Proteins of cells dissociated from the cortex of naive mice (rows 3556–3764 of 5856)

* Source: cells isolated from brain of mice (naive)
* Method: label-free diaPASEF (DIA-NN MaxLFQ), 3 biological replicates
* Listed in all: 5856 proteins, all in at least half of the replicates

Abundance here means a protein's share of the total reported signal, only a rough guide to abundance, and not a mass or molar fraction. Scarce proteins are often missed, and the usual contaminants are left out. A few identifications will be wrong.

3556. Cpsf3 (Cleavage and polyadenylation specificity factor subunit 3) [Q9QXK7]; 29 ppm
3557. Pomgnt2 (Protein O-linked-mannose beta-1,4-N-acetylglucosaminyltransferase 2) [Q8BW41]; 29 ppm
3558. F5 (Coagulation factor V) [O88783]; 29 ppm
3559. Ddi2 (Protein DDI1 homolog 2) [A2ADY9]; 29 ppm
3560. Man2c1 (Alpha-mannosidase 2C1) [Q91W89]; 29 ppm
3561. Paox (Peroxisomal N(1)-acetyl-spermine/spermidine oxidase) [Q8C0L6]; 29 ppm
3562. Elp1 (Elongator complex protein 1) [Q7TT37]; 29 ppm
3563. Q3TEI4 (Uncharacterized protein C15orf39 homolog); 28 ppm
3564. Flii (Protein flightless-1 homolog) [Q9JJ28]; 28 ppm
3565. Cmc4 (Cx9C motif-containing protein 4) [Q61908]; 28 ppm
3566. Aacs (Acetoacetyl-CoA synthetase) [Q9D2R0]; 28 ppm
3567. Emc7 (Endoplasmic reticulum membrane protein complex subunit 7) [Q9EP72]; 28 ppm
3568. Lrrfip1 (Leucine-rich repeat flightless-interacting protein 1) [Q3UZ39]; 28 ppm
3569. Slc25a42 (Mitochondrial coenzyme A transporter SLC25A42) [Q8R0Y8]; 28 ppm
3570. Mrps25 (Small ribosomal subunit protein mS25) [Q9D125]; 28 ppm
3571. Spred1 (Sprouty-related, EVH1 domain-containing protein 1) [Q924S8]; 28 ppm
3572. Ptprf (Receptor-type tyrosine-protein phosphatase F) [A2A8L5]; 28 ppm
3573. Niban2 (Protein Niban 2) [Q8R1F1]; 28 ppm
3574. Dnajc7 (DnaJ homolog subfamily C member 7) [Q9QYI3]; 28 ppm
3575. Cnpy3 (Protein canopy homolog 3) [Q9DAU1]; 28 ppm
3576. Ttc1 (Tetratricopeptide repeat protein 1) [Q91Z38]; 28 ppm
3577. Rlbp1 (Retinaldehyde-binding protein 1) [Q9Z275]; 28 ppm
3578. Bcl2l1 (Bcl-2-like protein 1) [Q64373]; 28 ppm
3579. Crtac1 (Cartilage acidic protein 1) [Q8R555]; 28 ppm
3580. Manf (Mesencephalic astrocyte-derived neurotrophic factor) [Q9CXI5]; 28 ppm
3581. Gm2a (Ganglioside GM2 activator) [Q60648]; 28 ppm
3582. Rbfox3 (RNA binding protein fox-1 homolog 3) [Q8BIF2]; 28 ppm
3583. Sec24b (Sec24-related gene family, member B (S. cerevisiae)) [Q80ZX0]; 28 ppm
3584. Rasal2 (RAS protein activator-like 2) [E9PW37]; 28 ppm
3585. Ddx39b (Spliceosome RNA helicase Ddx39b) [Q9Z1N5]; 28 ppm
3586. Rps24 (Small ribosomal subunit protein eS24) [P62849]; 28 ppm
3587. Phkb (Phosphorylase b kinase regulatory subunit beta) [Q7TSH2]; 28 ppm
3588. Pde4b (Phosphodiesterase) [B1AWC9]; 28 ppm
3589. Lpcat1 (Lysophosphatidylcholine acyltransferase 1) [Q3TFD2]; 28 ppm
3590. Gmds (GDP-mannose 4,6 dehydratase) [Q8K0C9]; 28 ppm
3591. Tmem94 (Transmembrane protein 94) [Q7TSH8]; 28 ppm
3592. Oscp1 (Protein OSCP1) [Q8BHW2]; 28 ppm
3593. Dguok (Deoxyguanosine kinase, mitochondrial) [Q9QX60]; 28 ppm
3594. Acsf3 (Malonate--CoA ligase ACSF3, mitochondrial) [Q3URE1]; 28 ppm
3595. Clpb (Mitochondrial disaggregase) [Q60649]; 28 ppm
3596. Supv3l1 (ATP-dependent RNA helicase SUPV3L1, mitochondrial) [Q80YD1]; 28 ppm
3597. Fcsk (L-fucose kinase) [Q7TMC8]; 28 ppm
3598. Myef2 (Myelin expression factor 2) [Q8C854]; 28 ppm
3599. Rasa1 (RAS p21 protein activator 1) [E9PYG6]; 28 ppm
3600. Wdr44 (WD repeat-containing protein 44) [Q6NVE8]; 28 ppm
3601. Vps35l (VPS35 endosomal protein-sorting factor-like) [Q8BWQ6]; 28 ppm
3602. Naga (Alpha-N-acetylgalactosaminidase) [Q9QWR8]; 28 ppm
3603. Clcn6 (H(+)/Cl(-) exchange transporter 6) [O35454]; 28 ppm
3604. Ralgapa1 (Ral GTPase-activating protein subunit alpha-1) [Q6GYP7]; 28 ppm
3605. Hace1 (E3 ubiquitin-protein ligase HACE1) [Q3U0D9]; 28 ppm
3606. Spock2 (Testican-2) [Q9ER58]; 28 ppm
3607. Khdrbs3 (KH domain-containing, RNA-binding, signal transduction-associated protein 3) [Q9R226]; 28 ppm
3608. Mrps5 (Small ribosomal subunit protein uS5m) [Q99N87]; 28 ppm
3609. Chl1 (Neural cell adhesion molecule L1-like protein) [P70232]; 28 ppm
3610. Zfand2b (AN1-type zinc finger protein 2B) [Q91X58]; 28 ppm
3611. Parp1 (Poly [ADP-ribose] polymerase 1) [P11103]; 28 ppm
3612. Atg16l1 (Autophagy-related protein 16-1) [Q8C0J2]; 28 ppm
3613. Cpt1a (Carnitine O-palmitoyltransferase 1, liver isoform) [P97742]; 28 ppm
3614. Hnrnpul2 (Heterogeneous nuclear ribonucleoprotein U-like protein 2) [Q00PI9]; 28 ppm
3615. Coa7 (Cytochrome c oxidase assembly factor 7) [Q921H9]; 28 ppm
3616. Tsnax (Translin-associated protein X) [Q9QZE7]; 28 ppm
3617. Gna14 (Guanine nucleotide-binding protein subunit alpha-14) [P30677]; 28 ppm
3618. Nck1 (SH2/SH3 adapter protein Nck1) [Q99M51]; 28 ppm
3619. Atg9a (Autophagy-related protein 9A) [Q68FE2]; 28 ppm
3620. Ehbp1 (EH domain-binding protein 1) [Q69ZW3]; 28 ppm
3621. Itgb2 (Integrin beta-2) [P11835]; 28 ppm
3622. Prpsap1 (Phosphoribosyl pyrophosphate synthase-associated protein 1) [Q9D0M1]; 28 ppm
3623. Fam114a2 (Protein FAM114A2) [Q8VE88]; 28 ppm
3624. Pex11b (Peroxisomal membrane protein 11B) [Q9Z210]; 28 ppm
3625. Fhip2a (FHF complex subunit HOOK interacting protein 2A) [Q8CDM8]; 28 ppm
3626. Rcc1 (Regulator of chromosome condensation) [Q8VE37]; 28 ppm
3627. Dock7 (Dedicator of cytokinesis protein 7) [Q8R1A4]; 28 ppm
3628. Nudcd1 (NudC domain-containing protein 1) [Q6PIP5]; 28 ppm
3629. Prkag2 (5'-AMP-activated protein kinase subunit gamma-2) [Q91WG5]; 28 ppm
3630. Sf3a1 (Splicing factor 3A subunit 1) [Q8K4Z5]; 28 ppm
3631. Olfm3 (Noelin-3) [P63056]; 28 ppm
3632. Endov (Endonuclease V) [Q8C9A2]; 28 ppm
3633. Ghitm (Growth hormone-inducible transmembrane protein) [Q91VC9]; 28 ppm
3634. Ndufaf5 (Arginine-hydroxylase NDUFAF5, mitochondrial) [A2APY7]; 28 ppm
3635. Hddc2 (5'-deoxynucleotidase HDDC2) [Q3SXD3]; 28 ppm
3636. Strip1 (Striatin-interacting protein 1) [Q8C079]; 28 ppm
3637. Agps (Alkyldihydroxyacetonephosphate synthase, peroxisomal) [Q8C0I1]; 28 ppm
3638. Ly75 (Lymphocyte antigen 75) [Q60767]; 28 ppm, found in 2 of 3
3639. Sall2 (Sal-like protein 2) [Q9QX96]; 28 ppm
3640. Ears2 (Nondiscriminating glutamyl-tRNA synthetase EARS2, mitochondrial) [Q9CXJ1]; 28 ppm
3641. Coq10a (Coenzyme Q10A) [E9Q3H6]; 27 ppm
3642. Fryl (FRY-like transcription coactivator) [F8VQ05]; 27 ppm
3643. Commd4 (COMM domain-containing protein 4) [Q9CQ02]; 27 ppm
3644. Nsg2 (Neuronal vesicle trafficking-associated protein 2) [P47759]; 27 ppm
3645. Pigs (GPI-anchor transamidase component PIGS) [Q6PD26]; 27 ppm
3646. Sez6l (Seizure 6-like protein) [Q6P1D5]; 27 ppm
3647. Serpinb1a (Leukocyte elastase inhibitor A) [Q9D154]; 27 ppm
3648. Gfer (FAD-linked sulfhydryl oxidase ALR) [P56213]; 27 ppm
3649. Rmnd5a (E3 ubiquitin-protein ligase RMND5A) [Q80YQ8]; 27 ppm
3650. Rbm14 (RNA-binding protein 14) [Q8C2Q3]; 27 ppm
3651. Glyr1 (Cytokine-like nuclear factor N-PAC) [Q922P9]; 27 ppm
3652. N4bp2l2 (NEDD4-binding protein 2-like 2) [Q8JZS6]; 27 ppm, found in 2 of 3
3653. C7 (Complement component C7) [D3YXF5]; 27 ppm
3654. Il1rap (Interleukin-1 receptor accessory protein) [Q61730]; 27 ppm
3655. Akt2 (RAC-beta serine/threonine-protein kinase) [Q60823]; 27 ppm
3656. Plcb4 (1-phosphatidylinositol 4,5-bisphosphate phosphodiesterase) [Q91UZ1]; 27 ppm
3657. Chmp6 (Charged multivesicular body protein 6) [P0C0A3]; 27 ppm
3658. Atp11b (Phospholipid-transporting ATPase IF) [Q6DFW5]; 27 ppm
3659. Rubcnl (Protein associated with UVRAG as autophagy enhancer) [Q3TD16]; 27 ppm, found in 2 of 3
3660. Lrrc75a (Leucine-rich repeat-containing protein 75A) [Q7TSF4]; 27 ppm
3661. Rpl13a (Large ribosomal subunit protein uL13) [P19253]; 27 ppm
3662. Rpl32 (Large ribosomal subunit protein eL32) [P62911]; 27 ppm
3663. Mipep (Mitochondrial intermediate peptidase) [A6H611]; 27 ppm
3664. Hax1 (HCLS1-associated protein X-1) [O35387]; 27 ppm
3665. Sidt2 (SID1 transmembrane family member 2) [Q8CIF6]; 27 ppm
3666. Atl3 (Atlastin-3) [Q91YH5]; 27 ppm
3667. Mertk (Tyrosine-protein kinase Mer) [Q60805]; 27 ppm
3668. Dpp9 (Dipeptidyl peptidase 9) [Q8BVG4]; 27 ppm
3669. Ndufaf7 (Protein arginine methyltransferase NDUFAF7, mitochondrial) [Q9CWG8]; 27 ppm
3670. Dars2 (Aspartate--tRNA ligase, mitochondrial) [Q8BIP0]; 27 ppm
3671. Sntb2 (Beta-2-syntrophin) [Q61235]; 27 ppm
3672. Arl2 (ADP-ribosylation factor-like protein 2) [Q9D0J4]; 27 ppm
3673. Lsm3 (U6 snRNA-associated Sm-like protein LSm3) [P62311]; 27 ppm
3674. Mrpl4 (Large ribosomal subunit protein uL4m) [Q9DCU6]; 27 ppm
3675. Tenm3 (Teneurin-3) [Q9WTS6]; 27 ppm
3676. Ttc39c (Tetratricopeptide repeat protein 39C) [Q8VE09]; 27 ppm
3677. Snap23 (Synaptosomal-associated protein 23) [O09044]; 27 ppm
3678. Prmt8 (Protein arginine N-methyltransferase 8) [Q6PAK3]; 27 ppm
3679. Arhgap26 (Rho GTPase-activating protein 26) [Q6ZQ82]; 27 ppm
3680. Ttpal (Alpha-tocopherol transfer protein-like) [Q9D3D0]; 27 ppm
3681. Usp11 (Ubiquitin carboxyl-terminal hydrolase 11) [Q99K46]; 27 ppm
3682. Lamtor2 (Ragulator complex protein LAMTOR2) [Q9JHS3]; 27 ppm
3683. Supt6h (Transcription elongation factor SPT6) [Q62383]; 27 ppm, found in 2 of 3
3684. Slc1a6 (Excitatory amino acid transporter 4) [O35544]; 27 ppm
3685. Atg4b (Cysteine protease ATG4B) [Q8BGE6]; 27 ppm
3686. Tbcd (Tubulin-specific chaperone D) [Q8BYA0]; 27 ppm
3687. Tmem132b (Transmembrane protein 132B) [F7BAB2]; 27 ppm
3688. Ca14 (Carbonic anhydrase 14) [Q9WVT6]; 27 ppm
3689. Smarcc2 (SWI/SNF complex subunit SMARCC2) [Q6PDG5]; 27 ppm
3690. Mrpl43 (Large ribosomal subunit protein mL43) [Q99N89]; 27 ppm
3691. Cbx3 (Chromobox protein homolog 3) [P23198]; 27 ppm
3692. Arpc1b (Actin-related protein 2/3 complex subunit 1B) [Q9WV32]; 27 ppm
3693. Aamdc (Mth938 domain-containing protein) [Q8R0P4]; 27 ppm
3694. C1qtnf3 (Complement C1q tumor necrosis factor-related protein 3) [Q9ES30]; 27 ppm
3695. Ube3c (Ubiquitin-protein ligase E3C) [Q80U95]; 27 ppm
3696. Cfap418 (Cilia- and flagella-associated protein 418) [Q3UJP5]; 27 ppm
3697. Stat1 (Signal transducer and activator of transcription 1) [P42225]; 27 ppm
3698. Lrfn4 (Leucine-rich repeat and fibronectin type-III domain-containing protein 4) [Q80XU8]; 27 ppm
3699. Mia3 (Transport and Golgi organization protein 1 homolog) [Q8BI84]; 27 ppm
3700. Pde12 (2',5'-phosphodiesterase 12) [Q3TIU4]; 27 ppm
3701. Bsdc1 (BSD domain-containing protein 1) [Q80Y55]; 27 ppm
3702. Ssrp1 (FACT complex subunit SSRP1) [Q08943]; 27 ppm
3703. Olfm2 (Noelin-2) [Q8BM13]; 27 ppm
3704. Gpsm1 (G-protein-signaling modulator 1) [Q6IR34]; 27 ppm
3705. Entpd1 (Ectonucleoside triphosphate diphosphohydrolase 1) [P55772]; 27 ppm
3706. Ncoa5 (Nuclear receptor coactivator 5) [Q91W39]; 27 ppm
3707. Txndc9 (Thioredoxin domain-containing protein 9) [Q9CQ79]; 27 ppm
3708. Nlrx1 (NLR family member X1) [Q3TL44]; 27 ppm
3709. Alyref (THO complex subunit 4) [O08583]; 27 ppm
3710. Ttc9 (Tetratricopeptide repeat protein 9A) [Q3V038]; 27 ppm
3711. Lyst (Lysosomal-trafficking regulator) [P97412]; 27 ppm
3712. Wrnip1 (ATPase WRNIP1) [Q91XU0]; 27 ppm
3713. Ptcd1 (Pentatricopeptide repeat-containing protein 1, mitochondrial) [Q8C2E4]; 26 ppm
3714. Ndufaf2 (NADH dehydrogenase [ubiquinone] 1 alpha subcomplex assembly factor 2) [Q59J78]; 26 ppm
3715. Sec61g (Protein transport protein Sec61 subunit gamma) [P60060]; 26 ppm
3716. Podxl2 (Podocalyxin-like protein 2) [Q8CAE9]; 26 ppm
3717. Pmch (Pro-MCH) [P56942]; 26 ppm
3718. Ubac1 (Ubiquitin-associated domain-containing protein 1) [Q8VDI7]; 26 ppm
3719. Sorl1 (Sortilin-related receptor) [O88307]; 26 ppm
3720. Sigmar1 (Sigma non-opioid intracellular receptor 1) [O55242]; 26 ppm
3721. Ppox (Protoporphyrinogen oxidase) [P51175]; 26 ppm
3722. Mical1 ([F-actin]-monooxygenase MICAL1) [Q8VDP3]; 26 ppm
3723. Cox7a1 (Cytochrome c oxidase subunit 7A1, mitochondrial) [P56392]; 26 ppm
3724. Dixdc1 (Dixin) [Q80Y83]; 26 ppm
3725. Get4 (Golgi to ER traffic protein 4 homolog) [Q9D1H7]; 26 ppm
3726. Thtpa (Thiamine-triphosphatase) [Q8JZL3]; 26 ppm
3727. Ptpn1 (Tyrosine-protein phosphatase non-receptor type 1) [P35821]; 26 ppm
3728. Slc30a1 (Proton-coupled zinc antiporter SLC30A1) [Q60738]; 26 ppm
3729. Rtn4rl2 (Reticulon-4 receptor-like 2) [Q7M6Z0]; 26 ppm
3730. Igf2r (Cation-independent mannose-6-phosphate receptor) [Q07113]; 26 ppm
3731. Prkag1 (5'-AMP-activated protein kinase subunit gamma-1) [O54950]; 26 ppm
3732. Apex1 (DNA repair nuclease/redox regulator APEX1) [P28352]; 26 ppm
3733. Wasf2 (Actin-binding protein WASF2) [Q8BH43]; 26 ppm
3734. Ilf2 (Interleukin enhancer-binding factor 2) [Q9CXY6]; 26 ppm
3735. Tbl2 (Transducin beta-like protein 2) [Q9R099]; 26 ppm
3736. Dnajc19 (Mitochondrial import inner membrane translocase subunit TIM14) [Q9CQV7]; 26 ppm
3737. Dgkd (Diacylglycerol kinase delta) [E9PUQ8]; 26 ppm
3738. Adrm1 (Proteasomal ubiquitin receptor ADRM1) [Q9JKV1]; 26 ppm
3739. Rab27a (Ras-related protein Rab-27A) [Q9ERI2]; 26 ppm
3740. Ache (Acetylcholinesterase) [P21836]; 26 ppm
3741. Tstd3 (Thiosulfate sulfurtransferase/rhodanese-like domain-containing protein 3) [Q9D0B5]; 26 ppm
3742. Mms19 (MMS19 nucleotide excision repair protein homolog) [Q9D071]; 26 ppm
3743. Ggct (Gamma-glutamylcyclotransferase) [Q9D7X8]; 26 ppm
3744. Vps13d (Vacuolar protein sorting 13D) [B1ART2]; 26 ppm
3745. Herc4 (Probable E3 ubiquitin-protein ligase HERC4) [Q6PAV2]; 26 ppm
3746. Akt3 (RAC-gamma serine/threonine-protein kinase) [Q9WUA6]; 26 ppm
3747. Arid1a (AT-rich interactive domain-containing protein 1A) [A2BH40]; 26 ppm
3748. Ddx19a (ATP-dependent RNA helicase DDX19A) [Q61655]; 26 ppm
3749. Lpcat2 (Lysophosphatidylcholine acyltransferase 2) [Q8BYI6]; 26 ppm
3750. Gsk3a (Glycogen synthase kinase-3 alpha) [Q2NL51]; 26 ppm
3751. Gtpbp1 (GTP-binding protein 1) [O08582]; 26 ppm
3752. Osbpl6 (Oxysterol-binding protein-related protein 6) [Q8BXR9]; 26 ppm
3753. Tubgcp2 (Gamma-tubulin complex component 2) [Q921G8]; 26 ppm
3754. Sparc (SPARC) [P07214]; 26 ppm
3755. Top2b (DNA topoisomerase 2-beta) [Q64511]; 26 ppm
3756. Arsa (Arylsulfatase A) [P50428]; 26 ppm
3757. As3mt (Arsenite methyltransferase) [Q91WU5]; 26 ppm
3758. Bnip3 (BCL2/adenovirus E1B 19 kDa protein-interacting protein 3) [O55003]; 26 ppm
3759. Nek6/Nek7 (Serine/threonine-protein kinase Nek6) [Q9ES70]; 26 ppm
3760. G3bp2 (Ras GTPase-activating protein-binding protein 2) [P97379]; 26 ppm
3761. Srp68 (Signal recognition particle subunit SRP68) [Q8BMA6]; 26 ppm
3762. Fhit (Bis(5'-adenosyl)-triphosphatase) [O89106]; 26 ppm
3763. Clgn (Calmegin) [P52194]; 26 ppm
3764. Lyrm7 (Complex III assembly factor LYRM7) [Q9DA03]; 26 ppm